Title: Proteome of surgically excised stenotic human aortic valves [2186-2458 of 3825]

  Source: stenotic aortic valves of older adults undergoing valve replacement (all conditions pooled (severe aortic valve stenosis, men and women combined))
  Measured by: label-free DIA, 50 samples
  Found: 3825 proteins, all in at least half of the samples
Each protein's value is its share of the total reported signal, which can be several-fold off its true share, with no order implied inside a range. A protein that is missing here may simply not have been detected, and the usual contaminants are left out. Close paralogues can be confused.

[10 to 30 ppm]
gene,protein_id,description
ACADSB,P45954,"Short/branched chain specific acyl-CoA dehydrogenase, mitochondrial"
ACSL3,O95573,Fatty acid CoA ligase Acsl3
ADPGK,Q9BRR6,ADP-dependent glucokinase
AGO1,Q9UL18,Protein argonaute-1
AGPAT1,Q99943,1-acyl-sn-glycerol-3-phosphate acyltransferase alpha
AIMP2,Q13155,Aminoacyl tRNA synthase complex-interacting multifunctional protein 2
ALDH18A1,P54886,Delta-1-pyrroline-5-carboxylate synthase
ALG2,Q9H553,"Alpha-1,3/1,6-mannosyltransferase ALG2"
ALYREF,Q86V81,THO complex subunit 4
ANK1,P16157,Ankyrin-1
ANP32A/ANP32CP,P39687,Acidic leucine-rich nuclear phosphoprotein 32 family member A
AP2S1,P53680,AP-2 complex subunit sigma
AP3B1/AP3B2,O00203,AP-3 complex subunit beta-1
APPL2,Q8NEU8,DCC-interacting protein 13-beta
ARFGAP1,Q8N6T3,ADP-ribosylation factor GTPase-activating protein 1
ARHGAP17,Q68EM7,Rho GTPase-activating protein 17
ARL1,P40616,ADP-ribosylation factor-like protein 1
ARL2,P36404,ADP-ribosylation factor-like protein 2
ASMTL,O95671,Probable bifunctional dTTP/UTP pyrophosphatase/methyltransferase protein
ATG7,O95352,Ubiquitin-like modifier-activating enzyme ATG7
ATP2B1,P20020,Plasma membrane calcium-transporting ATPase 1
ATP6V1H,Q9UI12,V-type proton ATPase subunit H
BACC1,Q8IXM2,BPTF-associated chromatin complex component 1
BAG6,P46379,Large proline-rich protein BAG6
BCAP29,Q9UHQ4,B-cell receptor-associated protein 29
C12orf57,Q99622,Protein C10
CAMK1,Q14012,Calcium/calmodulin-dependent protein kinase type 1
CAMK2B/CAMK2G/CAMK2D,Q13554,Calcium/calmodulin-dependent protein kinase type II subunit beta
CARS1,P49589,"Cysteine--tRNA ligase, cytoplasmic"
CASP4,P49662,Caspase-4
CCAR2,Q8N163,Cell cycle and apoptosis regulator protein 2
CD2AP,Q9Y5K6,CD2-associated protein
CDH11,P55287,Cadherin-11
CETP,P11597,Cholesteryl ester transfer protein
CHCHD4,Q8N4Q1,Mitochondrial intermembrane space import and assembly protein 40
CHID1,Q9BWS9,Chitinase domain-containing protein 1
CHMP2B,Q9UQN3,Charged multivesicular body protein 2b
CHMP3,Q9Y3E7,Charged multivesicular body protein 3
CIAPIN1,Q6FI81,Anamorsin
CMAS,Q8NFW8,N-acylneuraminate cytidylyltransferase
CMPK2,Q5EBM0,"UMP-CMP kinase 2, mitochondrial"
COMMD10,Q9Y6G5,COMM domain-containing protein 10
COPS5,Q92905,COP9 signalosome complex subunit 5
COPS6,Q7L5N1,COP9 signalosome complex subunit 6
CRABP1,P29762,Cellular retinoic acid-binding protein 1
CRYZL1,O95825,Quinone oxidoreductase-like protein 1
CSDE1,O75534,Cold shock domain-containing protein E1
CUL2,Q13617,Cullin-2
DAAM1,Q9Y4D1,Disheveled-associated activator of morphogenesis 1
DCTD,P32321,Deoxycytidylate deaminase
DCTN5,Q9BTE1,Dynactin subunit 5
DEPTOR,Q8TB45,DEP domain-containing mTOR-interacting protein
DGKA,P23743,Diacylglycerol kinase alpha
DHRS1,Q96LJ7,Dehydrogenase/reductase SDR family member 1
DLGAP4,Q9Y2H0,Disks large-associated protein 4
DNAJB4,Q9UDY4,DnaJ homolog subfamily B member 4
DPYS/DPYSL3/CRMP1,Q14117,Dihydropyrimidinase
ECE1,P42892,Endothelin-converting enzyme 1
EIF1AX/EIF1AY,P47813,"Eukaryotic translation initiation factor 1A, X-chromosomal"
EIF3A,Q14152,Eukaryotic translation initiation factor 3 subunit A
EIF3B,P55884,Eukaryotic translation initiation factor 3 subunit B
EIF3E,P60228,Eukaryotic translation initiation factor 3 subunit E
EIF3H,O15372,Eukaryotic translation initiation factor 3 subunit H
EIF3J,O75822,Eukaryotic translation initiation factor 3 subunit J
EIF4G1,Q04637,Eukaryotic translation initiation factor 4 gamma 1
EIF5,P55010,Eukaryotic translation initiation factor 5
EIPR1,Q53HC9,EARP and GARP complex-interacting protein 1
EMILIN3,Q9NT22,EMILIN-3
EML6/EML5/EML1/…,Q6ZMW3,Echinoderm microtubule-associated protein-like 6
ENPP2,Q13822,Autotaxin
ENPP4,Q9Y6X5,Bis(5'-adenosyl)-triphosphatase ENPP4
EPB41L1,Q9H4G0,Band 4.1-like protein 1
EPB42,P16452,Protein 4.2
ETFDH,Q16134,"Electron transfer flavoprotein-ubiquinone oxidoreductase, mitochondrial"
F5,P12259,Coagulation factor V
FAM107B,Q9H098,Protein FAM107B
FAM162A,Q96A26,Protein FAM162A
FAM98B,Q52LJ0,Protein FAM98B
FARSA,Q9Y285,Phenylalanine--tRNA ligase alpha subunit
FBXO7,Q9Y3I1,F-box only protein 7
FCGR2A,P12318,Low affinity immunoglobulin gamma Fc region receptor II-a
FLYWCH2/FLYWCH1,Q96CP2,FLYWCH family member 2
FYCO1,Q9BQS8,FYVE and coiled-coil domain-containing protein 1
GAL3ST4,Q96RP7,Galactose-3-O-sulfotransferase 4
GAS7,O60861,Growth arrest-specific protein 7
GCHFR,P30047,GTP cyclohydrolase 1 feedback regulatory protein
GCLM,P48507,Glutamate--cysteine ligase regulatory subunit
GHDC,Q8N2G8,GH3 domain-containing protein
GLB1,P16278,Beta-galactosidase
GMDS,O60547,"GDP-mannose 4,6 dehydratase"
GMFG,O60234,Glia maturation factor gamma
GRPEL1,Q9HAV7,"GrpE protein homolog 1, mitochondrial"
GRSF1,Q12849,G-rich sequence factor 1
GUCY1A1,Q02108,Guanylate cyclase soluble subunit alpha-1
GUCY1B1,Q02153,Guanylate cyclase soluble subunit beta-1
HERC4,Q5GLZ8,Probable E3 ubiquitin-protein ligase HERC4
HIBCH,Q6NVY1,"3-hydroxyisobutyryl-CoA hydrolase, mitochondrial"
HLA-F,P30511,"HLA class I histocompatibility antigen, alpha chain F"
HMOX2,P30519,Heme oxygenase 2
HSBP1,O75506,Heat shock factor-binding protein 1
HUWE1,Q7Z6Z7,E3 ubiquitin-protein ligase HUWE1
IDE,P14735,Insulin-degrading enzyme
IFI35,P80217,Interferon-induced 35 kDa protein
IFIT3,O14879,Interferon-induced protein with tetratricopeptide repeats 3
IGFBP2,P18065,Insulin-like growth factor-binding protein 2
IGHV1-69D/IGHV1-69,A0A0B4J2H0,Immunoglobulin heavy variable 1-69D
IGHV4-4,A0A075B6R2,Immunoglobulin heavy variable 4-4
IGKV1D-39/IGKV1-39,P04432,Immunoglobulin kappa variable 1D-39
IGKV1D-8,A0A087WSZ0,Immunoglobulin kappa variable 1D-8
IGLV4-60,A0A075B6I1,Immunoglobulin lambda variable 4-60
IL16,Q14005,Pro-interleukin-16
IL1RAP,Q9NPH3,Interleukin-1 receptor accessory protein
IL33,O95760,Interleukin-33
INF2,Q27J81,Inverted formin-2
ITGA11,Q9UKX5,Integrin alpha-11
ITGA2,P17301,Integrin alpha-2
ITGAM,P11215,Integrin alpha-M
ITGB3,P05106,Integrin beta-3
ITGBL1,O95965,Integrin beta-like protein 1
ITIH5,Q86UX2,Inter-alpha-trypsin inhibitor heavy chain H5
IVD,P26440,"Isovaleryl-CoA dehydrogenase, mitochondrial"
LARS1,Q9P2J5,"Leucine--tRNA ligase, cytoplasmic"
LIN7C,Q9NUP9,Protein lin-7 homolog C
LOXL1,Q08397,Lysyl oxidase homolog 1
LPAR1,Q92633,Lysophosphatidic acid receptor 1
LRRC47,Q8N1G4,Leucine-rich repeat-containing protein 47
LSP1,P33241,Lymphocyte-specific protein 1
LTBP3,Q9NS15,Latent-transforming growth factor beta-binding protein 3
LYPLAL1,Q5VWZ2,Lysophospholipase-like protein 1
LZTFL1,Q9NQ48,Leucine zipper transcription factor-like protein 1
MAGOH/MAGOHB,P61326,Protein mago nashi homolog
MARS1,P56192,"Methionine--tRNA ligase, cytoplasmic"
MATR3,P43243,Matrin-3
MBOAT7,Q96N66,Membrane-bound acylglycerophosphatidylinositol O-acyltransferase MBOAT7
MCTS1,Q9ULC4,Malignant T-cell-amplified sequence 1
MESD,Q14696,LRP chaperone MESD
MGMT,P16455,Methylated-DNA--protein-cysteine methyltransferase
MGST1,P10620,Microsomal glutathione S-transferase 1
MMP19,Q99542,Matrix metalloproteinase-19
MMUT,P22033,"Methylmalonyl-CoA mutase, mitochondrial"
MPDU1,O75352,Mannose-P-dolichol utilization defect 1 protein
MPO,P05164,Myeloperoxidase
MPRIP,Q6WCQ1,Myosin phosphatase Rho-interacting protein
MRI1,Q9BV20,Methylthioribose-1-phosphate isomerase
MRPL12,P52815,Large ribosomal subunit protein bL12m
MT-ATP6,P00846,ATP synthase F(0) complex subunit a
MXRA7,P84157,Matrix-remodeling-associated protein 7
MYO1B,O43795,Unconventional myosin-Ib
NCF2,P19878,Neutrophil cytosol factor 2
NCK1,P16333,SH2/SH3 adapter protein NCK1
NCLN,Q969V3,BOS complex subunit NCLN
NDUFA9,Q16795,"NADH dehydrogenase [ubiquinone] 1 alpha subcomplex subunit 9, mitochondrial"
NDUFB8,O95169,"NADH dehydrogenase [ubiquinone] 1 beta subcomplex subunit 8, mitochondrial"
NDUFS4,O43181,"NADH dehydrogenase [ubiquinone] iron-sulfur protein 4, mitochondrial"
NDUFS5,O43920,NADH dehydrogenase [ubiquinone] iron-sulfur protein 5
NDUFV1,P49821,"NADH dehydrogenase [ubiquinone] flavoprotein 1, mitochondrial"
NFIX,Q14938,Nuclear factor 1 X-type
NFKB1,P19838,Nuclear factor NF-kappa-B p105 subunit
NLGN4Y/NLGN1/NLGN4X/…,Q8NFZ3,"Neuroligin-4, Y-linked"
NT5DC1,Q5TFE4,5'-nucleotidase domain-containing protein 1
NUDT3,O95989,Diphosphoinositol polyphosphate phosphohydrolase 1
NUDT4/NUDT4B,Q9NZJ9,Diphosphoinositol polyphosphate phosphohydrolase 2
NUMB,P49757,Protein numb homolog
P0DOX3,P0DOX3,Immunoglobulin delta heavy chain
P0DOX6,P0DOX6,Immunoglobulin mu heavy chain
PAIP1,Q9H074,Polyadenylate-binding protein-interacting protein 1
PAPSS1,O43252,Bifunctional 3'-phosphoadenosine 5'-phosphosulfate synthase 1
PAPSS2,O95340,Bifunctional 3'-phosphoadenosine 5'-phosphosulfate synthase 2
PARP1,P09874,Poly [ADP-ribose] polymerase 1
PARP4,Q9UKK3,Protein mono-ADP-ribosyltransferase PARP4
PAXX,Q9BUH6,Protein PAXX
PDAP1,Q13442,28 kDa heat- and acid-stable phosphoprotein
PDGFD,Q9GZP0,Platelet-derived growth factor D
PDPR,Q8NCN5,"Pyruvate dehydrogenase phosphatase regulatory subunit, mitochondrial"
PEBP4,Q96S96,Phosphatidylethanolamine-binding protein 4
PF4,P02776,Platelet factor 4
PITPNA,Q00169,Phosphatidylinositol transfer protein alpha isoform
PITRM1,Q5JRX3,"Presequence protease, mitochondrial"
PML,P29590,Protein PML
PMPCB,O75439,Mitochondrial-processing peptidase subunit beta
POFUT2,Q9Y2G5,GDP-fucose protein O-fucosyltransferase 2
PPCS,Q9HAB8,Phosphopantothenate--cysteine ligase
PPIC,P45877,Peptidyl-prolyl cis-trans isomerase C
PPM1F,P49593,Protein phosphatase 1F
PPP1R12A,O14974,Protein phosphatase 1 regulatory subunit 12A
PPP1R18,Q6NYC8,Phostensin
PRKACB,P22694,cAMP-dependent protein kinase catalytic subunit beta
PRKAG1,P54619,5'-AMP-activated protein kinase subunit gamma-1
PRKG1,Q13976,cGMP-dependent protein kinase 1
PRKRA,O75569,Interferon-inducible double-stranded RNA-dependent protein kinase activator A
PRPSAP2,O60256,Phosphoribosyl pyrophosphate synthase-associated protein 2
PSMB10,P40306,Proteasome subunit beta type-10
PSMD3,O43242,26S proteasome non-ATPase regulatory subunit 3
PSMD6,Q15008,26S proteasome non-ATPase regulatory subunit 6
PSME3,P61289,Proteasome activator complex subunit 3
PSPC1,Q8WXF1,Paraspeckle component 1
PTER,Q96BW5,N-acetyltaurine hydrolase
PTPRA,P18433,Receptor-type tyrosine-protein phosphatase alpha
PTPRD/PTPRF/PTPRS,P23468,Receptor-type tyrosine-protein phosphatase delta
PXN,P49023,Paxillin
PYCR3,Q53H96,Pyrroline-5-carboxylate reductase 3
PYM1,Q9BRP8,Partner of Y14 and mago
RAB27A,P51159,Ras-related protein Rab-27A
RAB9A,P51151,Ras-related protein Rab-9A
RABGGTB,P53611,Geranylgeranyl transferase type-2 subunit beta
RALY,Q9UKM9,RNA-binding protein Raly
RBM14,Q96PK6,RNA-binding protein 14
RCC1,P18754,Regulator of chromosome condensation
RGS10,O43665,Regulator of G-protein signaling 10
RMDN1,Q96DB5,Regulator of microtubule dynamics protein 1
RNASE6,Q93091,Ribonuclease K6
RNASET2,O00584,Ribonuclease T2
ROCK2,O75116,Rho-associated protein kinase 2
RPE,Q96AT9,Ribulose-phosphate 3-epimerase
RPL18A,Q02543,Large ribosomal subunit protein eL20
RPL32,P62910,Large ribosomal subunit protein eL32
RPL37AP8/RPL37A,A6NKH3,Putative ribosomal protein eL43-like
RPS6KA3,P51812,Ribosomal protein S6 kinase alpha-3
RRAS2,P62070,Ras-related protein R-Ras2
SCARA3,Q6AZY7,Scavenger receptor class A member 3
SDF4,Q9BRK5,45 kDa calcium-binding protein
SEC23IP,Q9Y6Y8,SEC23-interacting protein
SERPINE1,P05121,Plasminogen activator inhibitor 1
SF3B5,Q9BWJ5,Splicing factor 3B subunit 5
SH3PXD2B,A1X283,SH3 and PX domain-containing protein 2B
SHMT1,P34896,"Serine hydroxymethyltransferase, cytosolic"
SKIC8,Q9GZS3,Superkiller complex protein 8
SLC12A6/SLC12A4,Q9UHW9,Solute carrier family 12 member 6
SLC14A1,Q13336,Urea transporter 1
SLC25A11,Q02978,Mitochondrial 2-oxoglutarate/malate carrier protein
SLC25A24,Q6NUK1,Mitochondrial adenyl nucleotide antiporter SLC25A24
SLMAP,Q14BN4,Sarcolemmal membrane-associated protein
SMU1,Q2TAY7,WD40 repeat-containing protein SMU1
SNRPA1,P09661,U2 small nuclear ribonucleoprotein A'
SNTB1,Q13884,Beta-1-syntrophin
SNX17,Q15036,Sorting nexin-17
SPART,Q8N0X7,Spartin
SPTLC1,O15269,Serine palmitoyltransferase 1
SRSF1,Q07955,Serine/arginine-rich splicing factor 1
STAM2,O75886,Signal transducing adapter molecule 2
STAT2,P52630,Signal transducer and activator of transcription 2
STBD1,O95210,Starch-binding domain-containing protein 1
STXBP1,P61764,Syntaxin-binding protein 1
STXBP3,O00186,Syntaxin-binding protein 3
SUSD5,O60279,Sushi domain-containing protein 5
TAP2,Q03519,Antigen peptide transporter 2
TCEA1/TCEA2,P23193,Transcription elongation factor A protein 1
TFPI2,P48307,Tissue factor pathway inhibitor 2
THOP1,P52888,Thimet oligopeptidase
THSD4,Q6ZMP0,Thrombospondin type-1 domain-containing protein 4
TIMM44,O43615,Mitochondrial import inner membrane translocase subunit TIM44
TJP1,Q07157,Tight junction protein 1
TMEM123,Q8N131,Porimin
TMEM263,Q8WUH6,Transmembrane protein 263
TMSB4X,P62328,Thymosin beta-4
TNS2,Q63HR2,Tensin-2
TOR1AIP2,Q8NFQ8,Torsin-1A-interacting protein 2
TRIOBP,Q9H2D6,TRIO and F-actin-binding protein
TSC22D1,Q15714,TSC22 domain family protein 1
TST,Q16762,Thiosulfate sulfurtransferase
TTLL12,Q14166,Tubulin--tyrosine ligase-like protein 12
UAP1L1,Q3KQV9,UDP-N-acetylhexosamine pyrophosphorylase-like protein 1
UBL5,Q9BZL1,Ubiquitin-like protein 5
UBXN4,Q92575,UBX domain-containing protein 4
UROD,P06132,Uroporphyrinogen decarboxylase
USP15,Q9Y4E8,Ubiquitin carboxyl-terminal hydrolase 15
VAMP5,O95183,Vesicle-associated membrane protein 5
VPS13C,Q709C8,Intermembrane lipid transfer protein VPS13C
VPS25,Q9BRG1,Vacuolar protein-sorting-associated protein 25
WASHC2C/WASHC2A,Q9Y4E1,WASH complex subunit 2C
YBX2/YBX1/YBX3,Q9Y2T7,Y-box-binding protein 2
ZG16,O60844,Zymogen granule membrane protein 16
ZNF207,O43670,BUB3-interacting and GLEBS motif-containing protein ZNF207